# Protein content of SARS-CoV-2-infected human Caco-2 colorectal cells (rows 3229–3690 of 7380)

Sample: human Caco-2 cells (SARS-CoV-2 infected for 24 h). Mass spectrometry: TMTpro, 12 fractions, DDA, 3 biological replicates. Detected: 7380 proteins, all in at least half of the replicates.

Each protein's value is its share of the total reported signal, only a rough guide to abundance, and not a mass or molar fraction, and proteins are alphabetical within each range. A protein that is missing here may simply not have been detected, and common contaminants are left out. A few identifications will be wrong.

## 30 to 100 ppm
* AATF
* ACAD11
* ACSF3
* ADGRG1
* ARHGAP35
* ARHGEF1
* ARID3B
* B4GALT4
* BANF1
* BCR
* C1GALT1
* C9orf78
* CAMK2G
* CAV1
* CCDC137
* CEP43
* CHD8
* CLCN7
* CLU
* CTPS2
* DIPK2A
* DUSP12
* DYNLL2
* ECD
* EFR3A
* EMC4
* EP300
* EP400
* EXOC1
* EXOSC9
* FANCD2
* FCHO2
* FUNDC2
* GATA6
* GGCX
* GHDC
* GIPC1
* GPATCH4
* GPR108
* GTF2E2
* HEATR3
* HIKESHI
* HOOK3
* HTRA2
* IBA57
* IL1RAP
* IMP4
* IMPA1
* KANK1
* KDSR
* KIAA0319L
* KIDINS220
* KIF22
* LLPH
* LPCAT1
* LSM8
* LTN1
* LYN
* MAN1B1
* MAP2K4
* MEAK7
* MED8
* MEN1
* MLLT1
* MLYCD
* MORF4L2
* MRPL27
* MRPL32
* MRPS12
* MRPS18B
* NAA35
* NCAM1
* NCBP3
* NDUFB4
* NFKB2
* NIPSNAP3A
* NR2F2
* NSD3
* NSUN5
* NUP42
* OGA
* ORC4
* OSBPL2
* PARP12
* PATJ
* PATL1
* PCCB
* PEA15
* PFDN1
* PHLDB2
* PHYHIPL
* PLAA
* POLR1G
* PPIC
* PSMG2
* PUDP
* RAB4A
* RAD23A
* RBM19
* RBMS1
* RELA
* RINT1
* RIOX1
* RNASEH2B
* RPP30
* RSL24D1
* RUSF1
* SCAF8
* SEC24B
* SEC61B
* SHPK
* SIGIRR
* SLC19A3
* SLC25A4
* SLC26A2
* SLC38A2
* SMAD4
* SMPDL3B
* SNAP29
* SNX9
* SPATA20
* SPC25
* SPON1
* SSH3
* STRN4
* STUB1
* STXBP6
* SURF1
* TARS2
* TCF20
* TFB1M
* TMEM106B
* TMEM245
* TNPO2
* TP53RK
* TPD52L1
* TPP1
* TRIM24
* TRMT61A
* TTI1
* TWF2
* UBE2R2
* UQCR10
* USP34
* WIZ
* WTAP
* YBX3
* ZC3H13
* ZFPL1
* ZMYM2
* ZNF830
* ZRANB2

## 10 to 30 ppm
* AAMDC
* ABCB7
* ABCC4
* ABRAXAS2
* ACAD8
* ACADS
* ACOT8
* ACP6
* ADA
* ADO
* AGTRAP
* AKT2
* AKTIP
* ALG9
* ANKRD40
* APOOL
* APPL1
* ARG1
* ARHGDIB
* ARHGEF7
* ARID5B
* ARL2
* ARL5B
* ATE1
* ATG16L1
* ATP6AP2
* ATP6V1D
* ATP9A
* ATPAF1
* ATR
* BABAM2
* BCKDHB
* BNIP1
* BOLA3
* BRD2
* BTAF1
* C2orf72
* CASP6
* CAVIN1
* CCDC12
* CDKN2AIP
* CEP131
* CHAF1B
* CHD1L
* CHMP4A
* CLDN3
* CLIP2
* CNNM4
* CNOT3
* COG5
* COMMD2
* COMMD4
* COPS8
* CRAT
* CRLF3
* CROCC
* CSRP2
* CTNNA2
* CTSV
* CWF19L2
* DAGLB
* DBR1
* DCTD
* DCTN3
* DDX51
* DGAT1
* DHRS13
* DHX57
* DLG3
* DNAJC17
* EFL1
* EHBP1L1
* ELOA
* EMC2
* ENDOD1
* EPB41
* EPDR1
* EPS15
* EPSTI1
* EXOC6
* EXOC8
* EXOSC4
* FADS1
* FAM114A2
* FHOD1
* FKBP15
* FKBP1A
* FN3KRP
* FNDC3A
* FOXRED2
* FRG1
* FSAF1
* FXR2
* GALNT5
* GAN
* GCLM
* GGA1
* GINS1
* GINS2
* GLA
* GLUL
* GMPR2
* GNE
* GOLM2
* GOLT1B
* GPAA1
* GRIPAP1
* GSDMD
* GSE1
* GSK3A
* GTF2A2
* GTF2B
* GUSB
* HGH1
* HIF1AN
* HLA-A
* HLA-C
* HMG20A
* HNF4A
* HOMER1
* HOOK2
* HTT
* IFIH1
* IGF1R
* INTS12
* INTS4
* INTS9
* IREB2
* IRF2BPL
* IRF3
* JMJD6
* KIAA1671
* KIAA2013
* KIF3A
* KLC2
* KRR1
* KSR1
* L1RE1
* LACTB
* LAMTOR2
* LCN2
* LGALS2
* LIPA
* LRATD2
* LRRC20
* LSM3
* LTV1
* MACROH2A2
* MAP7D2
* MAPK13
* MCAM
* MCRIP1
* MED23
* METTL13
* METTL14
* MFN1
* MGAT2
* MICU2
* MOCS3
* MORC2
* MPP1
* MRI1
* MRPL2
* MRPL20
* MRPL41
* MRPL50
* MRPS25
* MT1X
* MTA3
* MTHFS
* MTIF2
* MTMR12
* MTTP
* MUC5AC
* MYADM
* MYL9
* NAV2
* NBEAL2
* NCAPD3
* NCOR1
* NDC1
* NDUFB7
* NFRKB
* NFYC
* NHSL3
* NLRC4
* NOL8
* NRBP1
* NRP1
* NTMT1
* NUBP1
* NUBP2
* NUDT1
* NUDT16
* NUDT9
* NUP35
* OXSM
* PAAF1
* PCF11
* PCLAF
* PDCD2L
* PDP1
* PEX11B
* PHLDA1
* PHPT1
* PIH1D1
* PIP5K1A
* PLGRKT
* POLR3A
* PPM1A
* PPP6R1
* PQBP1
* PRIM2
* PRRC2B
* PSMF1
* PTPRF
* PTTG1IP
* PXMP4
* QNG1
* RALBP1
* RAPH1
* RBM5
* RCC1L
* RER1
* RETREG3
* RIPK1
* ROMO1
* RPIA
* RPS27L
* RRAGC
* RRAS
* RTCA
* SBNO1
* SCO1
* SDC4
* SELENOF
* SEMA7A
* SF3B5
* SIRPA
* SLC1A3
* SLC25A12
* SLC25A15
* SLC7A11
* SMG1
* SMN1
* SNTB1
* SORBS1
* SORBS3
* SPAG7
* SPG21
* SPPL2A
* SPTY2D1
* SSR3
* STAT5B
* STX4
* STX6
* SYNE1
* SYNRG
* SZRD1
* TACC3
* TAOK3
* TARBP2
* TAX1BP1
* TBL1X
* TCF25
* THNSL1
* THUMPD3
* TMED1
* TMED3
* TMEM165
* TMEM192
* TMEM87A
* TMSB4X
* TMUB1
* TOMM22
* TOR1B
* TOX4
* TRIM33
* TRMT1
* TTC19
* TTC38
* TTC9C
* UBAC2
* UBE2T
* UBR2
* UBR7
* UEVLD
* UPF2
* UROD
* USE1
* USP13
* USP28
* UTP3
* UXS1
* VEZT
* VPS51
* WARS2
* WLS
* XPC
* XRN1
* YTHDF2
* ZC3HC1
* ZCRB1
* ZFYVE21
* ZMYM3
* ZNF207
* ZNF512
* ZNF609
* ZNFX1
* ZNHIT6